# potA (Spermidine/putrescine import ATP-binding protein PotA), Enterococcus faecalis [Q830W6]

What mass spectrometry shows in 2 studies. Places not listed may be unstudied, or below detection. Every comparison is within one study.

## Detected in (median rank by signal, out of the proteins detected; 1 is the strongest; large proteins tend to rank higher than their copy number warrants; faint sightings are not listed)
cultured cells — rank 630 of 1700 (1 study)
biofilm (Proteus mirabilis with Escherichia coli with Enterococcus faecalis) — rank 2300 of 5700 (1 study)
biofilm (Proteus mirabilis with Enterococcus faecalis) — rank 2300 of 5000 (1 study)